**Macaca mulatta SCG2 (Secretogranin-2)**

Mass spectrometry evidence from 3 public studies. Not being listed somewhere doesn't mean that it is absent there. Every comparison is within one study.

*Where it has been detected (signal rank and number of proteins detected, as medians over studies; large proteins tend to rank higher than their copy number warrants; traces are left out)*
- pituitary gland	#39 of 7200 (1 study)
- cerebrospinal fluid	#83 of 750 (1 study)
- adrenal gland	#330 of 7100 (1 study)
- hypothalamus	#310 of 6100 (1 study)
- supramarginal gyrus	#1100 of 6200 (1 study)
- hippocampus	#1100 of 5800 (1 study)
- superior temporal gyrus	#1100 of 6000 (1 study)
- frontal pole	#1200 of 6000 (1 study)
- cecum	#1600 of 6500 (1 study)
- pancreas	#1900 of 5300 (1 study)
- ileocecum	#2100 of 5300 (1 study)
- stomach	#2300 of 6600 (1 study)
- thyroid gland	#2200 of 5000 (1 study)
- duodenum	#2900 of 5900 (1 study)
- aortic arch	#3000 of 4800 (1 study)
- carotid artery	#3000 of 4500 (1 study)
- fallopian tube	#4200 of 6400 (1 study)

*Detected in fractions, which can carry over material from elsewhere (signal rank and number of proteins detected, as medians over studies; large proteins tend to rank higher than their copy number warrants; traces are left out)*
- prefrontal cortex, heat-stable fraction	#93 of 1200 (1 study)